== Candida albicans Uncharacterized protein (CAALFM_C111200WA) ==

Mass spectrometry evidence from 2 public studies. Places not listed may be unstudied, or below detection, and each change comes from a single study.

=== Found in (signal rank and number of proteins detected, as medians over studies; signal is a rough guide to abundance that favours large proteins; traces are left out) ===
* cultured cells	#2500 of 4300 (1 study)

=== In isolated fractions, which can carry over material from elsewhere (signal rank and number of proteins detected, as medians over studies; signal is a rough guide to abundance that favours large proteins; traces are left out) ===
* cultured cells, mitochondria	#140 of 2000 (1 study)

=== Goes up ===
* gid5 deletion vs wild type, in Candida albicans cells: 2.5× (n=3)
* gid4 deletion vs wild type, before copper stress, in Candida albicans cells: 2.3× (n=3)
* gid4 deletion vs wild type, 15 min copper stress, in Candida albicans cells: 2.1× (n=3)
* gid4 deletion vs wild type, 60 min copper stress, in Candida albicans cells: 1.8× (n=2)